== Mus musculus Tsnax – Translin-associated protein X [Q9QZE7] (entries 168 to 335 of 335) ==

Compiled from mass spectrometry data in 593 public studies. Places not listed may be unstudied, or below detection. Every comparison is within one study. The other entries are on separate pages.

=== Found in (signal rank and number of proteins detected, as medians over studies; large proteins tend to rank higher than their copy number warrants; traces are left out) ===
- aorta; #1900 of 4400 (3 studies, 1000 to 1900)
- podocytes; #2200 of 5500 (2 studies, 2000 to 2400)
- dentate gyrus; #2000 of 4700 (1 study)
- dorsal root ganglion; #2600 of 7900 (3 studies, 2300 to 3100)
- kidney (Mus musculus with Mouse kidney parvovirus); #1400 of 2100 (1 study)
- embryonic stem cells; #2100 of 5000 (24 studies, middle half 1700 to 2800)
- lineage-negative bone marrow cells; #1900 of 4000 (1 study)
- ileum; #1800 of 3800 (2 studies, 950 to 2700)
- Purkinje cells; #1500 of 2600 (1 study)
- olfactory bulb; #1700 of 3200 (2 studies, 1100 to 2300)
- fibroblasts; #2400 of 6400 (2 studies, 1900 to 2900)
- subcutaneous white adipose tissue; #2300 of 6100 (3 studies, 2100 to 2700)
- cerebral cortex; #2100 of 4800 (12 studies, middle half 1400 to 2400)
- colon (Mus musculus with Citrobacter rodentium); #2100 of 4700 (1 study)
- lung tumor-derived cells; #1400 of 2000 (1 study)
- mIMCD-3 cells; #2200 of 5100 (2 studies)
- liver endothelial cells; #2000 of 4100 (1 study)
- forebrain; #2700 of 7600 (1 study)
- 1-cell embryo; #1500 of 2500 (1 study)
- muscle-tendon junction; #1800 of 3400 (1 study)
- lung neutrophils; #2000 of 4000 (2 studies, 1800 to 2100)
- MPC3 cells; #1600 of 2500 (1 study)
- CLU177 cells; #2000 of 4100 (1 study)
- hippocampus; #2200 of 4700 (32 studies, middle half 1700 to 2500)
- macrophages; #2300 of 5500 (2 studies, 2100 to 2600)
- activated CD4+ T cells; #2100 of 4600 (2 studies, 1900 to 2400)
- C2C12 cells; #2500 of 6100 (2 studies, 2200 to 2700)
- rectus femoris muscle; #1600 of 2700 (1 study)
- stomach; #2800 of 7700 (3 studies, 2500 to 2900)
- spinal cord; #1900 of 3400 (4 studies, 1600 to 2200)
- 2-cell embryo; #1500 of 2200 (1 study)
- J774A.1 cells; #2500 of 5900 (1 study)
- 3T3-L1 adipocytes; #1800 of 3000 (1 study)
- Hoxb8-FL cells; #1600 of 2600 (1 study)
- hippocampal CA pyramidal cell layer; #2000 of 3800 (1 study)
- colon; #2000 of 3900 (7 studies, 510 to 3600)
- full-grown oocytes; #1800 of 3200 (2 studies, 1300 to 2400)
- gastrocnemius muscle; #2100 of 4100 (3 studies, 1800 to 2800)
- gonadal white adipocytes; #2900 of 7600 (1 study)
- striatum; #2400 of 5400 (6 studies, 1100 to 3400)
- cardiac outflow tract; #2600 of 6200 (1 study)
- hippocampal neurons; #2800 of 7300 (2 studies, 2000 to 3600)
- kidney; #2500 of 5800 (18 studies, middle half 2100 to 2900)
- NIH-3T3 cells; #2200 of 4600 (6 studies, 890 to 2900)
- MEF cells; #2400 of 5100 (1 study)
- skin fibroblasts; #2400 of 5400 (1 study)
- MH22a cells; #2700 of 6300 (1 study)
- sublingual gland; #2100 of 3900 (1 study)
- granulosa cells; #1900 of 3200 (1 study)
- ventral tegmental area; #1900 of 3200 (1 study)
- distal colon; #2600 of 6000 (1 study)
- Hoxb8-derived neutrophils; #2100 of 3900 (1 study)
- skin; #1800 of 2700 (3 studies, 1700 to 2800)
- muscle satellite cells; #1800 of 2700 (1 study)
- soleus muscle; #2300 of 4500 (6 studies, 1100 to 2900)
- diaphragm; #2700 of 6100 (1 study)
- blood basophils; #2100 of 3700 (1 study)
- liver; #2600 of 5400 (51 studies, middle half 2200 to 3100)
- brown adipose tissue; #2600 of 5300 (6 studies, 1300 to 3600)
- alveolar macrophages; #2200 of 4000 (1 study)
- proximal colon; #2700 of 5900 (1 study)
- pancreatic islets; #2700 of 5900 (5 studies, 1800 to 3100)
- liver sinusoidal endothelial cells; #2900 of 6500 (1 study)
- RAW264.7 cells; #2600 of 5100 (4 studies, 1300 to 3100)
- fetal liver HSPCs; #2200 of 3800 (1 study)
- extensor digitorum longus muscle; #2100 of 3400 (2 studies, 1000 to 3200)
- circle of Willis; #2300 of 4000 (1 study)
- mesangial cells; #2200 of 3500 (1 study)
- right atrium; #2800 of 5500 (2 studies, 2300 to 3200)
- colon epithelial cells; #2800 of 5800 (4 studies, 2300 to 3300)
- skeletal muscle; #2300 of 3700 (9 studies, middle half 1600 to 2600)
- adipose tissue; #3000 of 6500 (1 study)
- intestinal organoids; #2700 of 5300 (2 studies, 2500 to 2900)
- forearm bone; #3000 of 6400 (1 study)
- corpus callosum; #2700 of 5100 (2 studies, 2200 to 3200)
- submandibular gland; #2400 of 3900 (1 study)
- intestine; #3000 of 6000 (4 studies, 1200 to 4200)
- left atrium; #2800 of 5300 (2 studies, 2400 to 3200)
- hepatoma cells; #3600 of 8600 (1 study)
- calvaria; #2600 of 4600 (1 study)
- pelvis; #3100 of 6100 (1 study)
- heart left ventricle; #2800 of 5000 (3 studies, 2600 to 3400)
- nucleus pulposus; #2600 of 4300 (1 study)
- mixed forebrain culture; #2300 of 3300 (1 study)
- kidney tubules; #3100 of 6100 (2 studies, 3000 to 3300)
- tendon; #2400 of 3600 (1 study)
- femur; #3300 of 6200 (1 study)
- cecum; #2700 of 4200 (1 study)
- small intestine; #3200 of 6000 (2 studies)
- glomerular endothelial cells; #2600 of 4000 (1 study)
- gastric epithelial cells; #2800 of 4400 (1 study)
- mast cells; #3400 of 6600 (1 study)
- heart; #2900 of 4800 (13 studies, middle half 2400 to 3100)
- frontal cortex; #2800 of 4200 (1 study)
- right ventricle; #3100 of 4900 (2 studies, 2800 to 3400)
- cancer-associated fibroblasts; #3300 of 5500 (1 study)
- Paneth cells; #3100 of 4600 (1 study)
- Paneth cells (Mus musculus with Salmonella enterica); #3200 of 4600 (1 study)
- CGR8 cells; #3700 of 6000 (1 study)
- glomerulus; #3700 of 6100 (3 studies, 2300 to 4200)
- intestinal epithelial cells; #4100 of 7300 (1 study)

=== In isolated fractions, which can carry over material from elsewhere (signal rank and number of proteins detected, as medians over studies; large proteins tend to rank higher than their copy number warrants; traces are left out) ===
- cortical cultures, culture medium (Mus musculus with Human alphaherpesvirus 1); #380 of 2600 (1 study)
- lung, extracellular vesicles; #480 of 3600 (1 study)
- cortical cultures, culture medium; #420 of 2500 (1 study)
- SCLC cells, extracellular vesicles; #540 of 2300 (1 study)
- small intestinal epithelial cells, cytosol; #870 of 4900 (1 study)
- hippocampus, cytosol; #1100 of 7800 (1 study)
- cerebral cortex, cytosol; #1200 of 8200 (1 study)
- brain microvessels, microvascular fragments; #1300 of 9100 (1 study)
- bone marrow, cytoplasm; #1100 of 7300 (1 study)
- embryonic stem cells, nucleus; #880 of 4200 (1 study)
- gonadal white adipocytes, culture medium; #1200 of 6900 (1 study)
- MH-S cells, extracellular vesicles; #1200 of 4300 (1 study)
- gastrocnemius muscle, soluble fraction; #1300 of 4300 (1 study)
- cortical neuron soma, soma; #1600 of 5800 (1 study)
- C2C12 cells, cytoplasm; #2000 of 6900 (1 study)

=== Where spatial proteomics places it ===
- cytoplasm; liver

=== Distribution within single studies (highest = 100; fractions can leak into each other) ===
- spleen 100, thymus 80, lung 45
- brain 100, gonadal adipose tissue 92, subcutaneous white adipose tissue 88, spleen 85, down to liver 45
- fractions of neural stem cells: cytosol 100, whole 45, nucleus 6
- fractions of 4T1 cells: 2800 g pellet 100, large extracellular vesicles 84, motile vesicles 46, blebbisomes 45, down to small extracellular vesicles 22

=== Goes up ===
- secreted proteins in concentrated culture supernatant of mouse 9091 pancreatic cancer cells | trametinib plus nintedanib (3 days) vs untreated | 1.6x (n=3)
- NP-40 soluble fraction of left ventricles of 14-17 week old mice | Rbm20 P635L knock-in vs wild type | 1.4x (n=6)
- NP-40 soluble fraction of left ventricles of 14-17 week old mice | Rbm20 R636Q knock-in vs wild type | 1.6x (n=6)
- hippocampus of adult mice | type 2 diabetes (DMSO vehicle) vs healthy control | 1.7x (n=4)
- kidney of adult mice | unilateral ureteral obstruction vs sham operation | 3.5x (n=5)
- SILAC heavy-labelled mouse MIN6 insulinoma cells | lean-mouse adipocyte EVs (ultracentrifugation) vs vehicle | 1.7x (n=4)
- oocyte-like cells (mini-oocytes) induced in culture from mouse embryonic stem cells vs fully grown oocytes collected from ovaries of mice | 4F mini-oocytes (day 21) vs in vivo fully grown oocytes | 2.6x (n=3)
- oocyte-like cells (mini-oocytes) induced in culture from mouse embryonic stem cells vs fully grown oocytes collected from ovaries of mice | 8F mini-oocytes (day 21) vs in vivo fully grown oocytes | 1.9x (n=3)

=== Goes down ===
- primary B cells from mouse lymph nodes, activated in culture | LPS + IL-4 stimulation vs naive | 1.6x (n=3)
- primary B cells from mouse lymph nodes | activated vs naive | 1.8x (n=3)
- CD19+ B cells sorted from lymph nodes of adult C57BL/6 mice | LPS and IL-4 (24 h) vs naive | 1.6x (n=3)
- B cells purified from lymph nodes of adult C57BL/6 mice | anti-CD40 (40 h) vs naive | 1.6x (n=3)
- B cells purified from lymph nodes of adult C57BL/6 mice | anti-CD40 + IL-4 (40 h) vs naive | 3x (n=3)
- B cells purified from lymph nodes of adult C57BL/6 mice | anti-IgM (40 h) vs naive | 2x (n=3)
- B cells purified from lymph nodes of adult C57BL/6 mice | anti-IgM + anti-CD40 (40 h) vs naive | 2.3x (n=3); this study has 2 more such comparisons
- brain of C57BL/6J mice | 4 weeks vs 1 week of age | 1.5x (n=9)
- brown adipose tissue of mice | 12 weeks high-fat diet vs chow diet, in wild type | 1.8x (n=4)
- CD8+ T cells from wild-type mice | CD3/CD28 stimulation for 48 h vs not stimulated, Foxk1 knockout | 1.8x (n=4)
- EpCAM+ colonic epithelial cells sorted from distal colon of C57BL/6 mice | wild-type C. rodentium-attached cells (6 dpi) vs uninfected | 1.3x (n=3)
- EpCAM+ colonic epithelial cells sorted from distal colon of C57BL/6 mice | CRM12 C. rodentium-attached cells (6 dpi) vs uninfected | 1.5x (n=3)
- neutrophils differentiated from mouse Hoxb8 cells for 4 days vs mouse Hoxb8 cell-derived progenitors, before differentiation | day 4 neutrophils vs day 0 progenitors, control cells | 4.1x (n=3)
- immortalized bone-marrow-derived macrophages from mice | Pam3CSK4 priming then transfected lipid IVa vs untreated | 1.6x (n=3)
- immortalized mouse macrophages with CRISPR MARCKS knockout | LPS (24 h) vs untreated, in MARCKS knockout cells | 1.6x (n=3)
- intestinal epithelial cells isolated from the colon of mice | wild-type Citrobacter rodentium infection vs uninfected | 1.3x (n=2)
- mouse embryonic fibroblast (MEF) cells | osmotic stress (sucrose 450 mosm/L, 24 h) vs control medium, both mock transfected | 1.6x (n=5)
- oocytes isolated from mouse ovaries | postnatal day 5 vs day 2 | 2.4x (n=6)
- oocytes isolated from mouse ovaries | postnatal day 10 vs day 5 | 1.5x (n=6)

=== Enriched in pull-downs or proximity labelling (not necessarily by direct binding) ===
- anti-GR ChIP pull-downs from mouse embryonic fibroblasts | anti-GR pull-down vs IgG pull-down, in wild-type cells | quantified only in wild-type GR (n=3)
- streptavidin pull-downs from mouse N2a cells stably expressing myc-APEX2-CCNF | APEX2-CCNF biotinylation with biotin-phenol vs without biotin-phenol | 2x (n=3)
- streptavidin pull-downs with biotinylated RNA oligonucleotides from lysate of mouse NSC-34 cells | Biotin-pd7SK pull-down vs scrambled Biotin-scr control | 13x (n=3)

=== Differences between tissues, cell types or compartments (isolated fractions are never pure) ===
- extracellular vesicles from mouse 4T1 breast cancer cells | MoVes vs small EVs | 2.3x higher (n=3)
- extracellular vesicles from mouse 4T1 breast cancer cells | MoVes vs large EVs | 2x lower (n=3)
- Mus musculus | brain capillary fraction vs whole brain lysate | 5.4x lower (n=4)
- Mus musculus | dentate gyrus granule cells vs CA pyramidal cells | 3.6x higher (n=2)
- Mus musculus | kidney vs brain | 1.6x lower (n=2)
- Mus musculus nuclear extract | kidney vs liver, ZT4 | 3.4x higher (n=3)
- Mus musculus nuclear extract | kidney vs liver, ZT7 | 1.6x higher (n=3)
- heart tissue of mice | left atrium vs left ventricle | 1.8x higher (n=3)
- Mus musculus | liver vs brain | 1.5x lower (n=2)
- Mus musculus | lung vs kidney | quantified only in lung (n=3)
- Mus musculus nuclear extract | lung vs liver, ZT7 | 2.5x higher (n=3)
- mouse neural stem cells | nucleus vs whole cell input | 7.4x lower (n=4)
- mouse neural stem cells | nucleus vs cytosol | 17x lower (n=4)
- Mus musculus T-cell blasts | exosomes vs parental cell lysate | 2.5x higher (n=3)
- soleus muscle of mice, dissected into parts | tendon vs central muscle | 2x lower (n=4)

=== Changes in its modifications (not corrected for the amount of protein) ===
- S33 phosphorylation (Q9QZE7): hippocampus of adult male C57BL/6N mice | pilocarpine-induced status epilepticus vs mock treatment, both 24 h after, diazepam given to both | 1.4x higher (n=4)
- T165 phosphorylation (Q9QZE7): hippocampus of adult male C57BL/6N mice | pilocarpine-induced status epilepticus vs mock treatment, both 4 h after, diazepam given to both | 1.4x higher (n=4)